PP_1372 – AAA+ ATPase domain-containing protein in Pseudomonas putida

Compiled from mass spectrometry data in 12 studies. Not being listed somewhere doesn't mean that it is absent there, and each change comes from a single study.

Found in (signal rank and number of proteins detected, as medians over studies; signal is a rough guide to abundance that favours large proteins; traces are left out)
* cultured cells  #760 of 2100 (12 studies, middle half 620 to 1000)

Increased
* acetate vs glucose as carbon source — Pseudomonas putida KT2440 wild-type strain cultures — 1.8-fold (n=3)
* CRISPRi PP_0812+PP_0813+PP_0814 vs control strain — Pseudomonas putida KT2440 CRISPRi strains engineered for isoprenol production — 1.5-fold (n=3)
* CRISPRi PP_0812+PP_0813+PP_4189 vs control strain — Pseudomonas putida KT2440 CRISPRi strains engineered for isoprenol production — 1.5-fold (n=3)
* CRISPRi PP_0812+PP_0815+PP_2136 vs control strain — Pseudomonas putida KT2440 CRISPRi strains engineered for isoprenol production — 1.6-fold (n=3)
* CRISPRi PP_0812+PP_0815+PP_4189 vs control strain — Pseudomonas putida KT2440 CRISPRi strains engineered for isoprenol production — 1.7-fold (n=3)

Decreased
* L-malate added to D-alanine vs D-alanine alone — engineered Pseudomonas putida KT2440 strain grown in M9 minimal medium — 2.5-fold (n=3)
* p-coumarate added to D-alanine and L-malate vs D-alanine and L-malate alone — engineered Pseudomonas putida KT2440 strain grown in M9 minimal medium — 2.3-fold (n=3)
* isoprenol vs no isoprenol — Pseudomonas putida KT2440 strain HGL0638 cultured in M9 glucose medium — 2.7-fold (n=3)